Macaca mulatta AHNAK (AHNAK nucleoprotein)

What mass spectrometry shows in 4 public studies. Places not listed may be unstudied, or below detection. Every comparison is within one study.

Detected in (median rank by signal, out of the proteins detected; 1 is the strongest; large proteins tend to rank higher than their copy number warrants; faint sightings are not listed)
  lung; no. 21 of 6200 (1 study)
  skin of back; no. 40 of 5300 (1 study)
  uterus; no. 46 of 4800 (1 study)
  ovary; no. 48 of 4400 (1 study)
  fallopian tube; no. 58 of 6400 (1 study)
  facial skin; no. 48 of 3400 (1 study)
  thyroid gland; no. 61 of 5000 (1 study)
  spleen; no. 85 of 6400 (1 study)
  aortic arch; no. 74 of 4800 (1 study)
  ileocecum; no. 83 of 5300 (1 study)
  femoral artery; no. 68 of 3500 (1 study)
  stomach; no. 98 of 6600 (1 study)
  carotid artery; no. 89 of 4500 (1 study)
  duodenum; no. 130 of 5900 (1 study)
  femoral vein; no. 100 of 3300 (1 study)
  cecum; no. 160 of 6500 (1 study)
  adrenal gland; no. 160 of 7100 (1 study)
  pituitary gland; no. 290 of 7200 (1 study)
  liver; no. 270 of 4900 (1 study)
  thymus; no. 340 of 6800 (1 study)
  heart; no. 250 of 3300 (1 study)
  pancreas; no. 320 of 5300 (1 study)
  skeletal muscle; no. 320 of 2000 (1 study)
  kidney; no. 1000 of 5900 (1 study)
  frontal pole; no. 1100 of 6000 (1 study)
  hypothalamus; no. 1200 of 6100 (1 study)
  supramarginal gyrus; no. 1400 of 6200 (1 study)
  superior temporal gyrus; no. 1500 of 6000 (1 study)
  entorhinal cortex; no. 720 of 1300 (1 study)
  hippocampus; no. 2800 of 5800 (1 study)

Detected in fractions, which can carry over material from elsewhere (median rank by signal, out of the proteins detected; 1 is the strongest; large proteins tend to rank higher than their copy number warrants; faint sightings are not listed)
  prefrontal cortex, heat-stable fraction; no. 9 of 1200 (1 study)
  amniotic fluid, depleted of abundant proteins; no. 120 of 1300 (1 study)

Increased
  gestation day 110 vs day 85 [albumin-depleted amniotic fluid from pregnant rhesus macaques]: 2.1x (n=7)
  elderly (23-27 years) vs juvenile (3 years) [ovary of female rhesus macaques]: 1.7x (n=4)

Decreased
  gestation day 135 vs day 110 [albumin-depleted amniotic fluid from pregnant rhesus macaques]: 1.7x (n=7)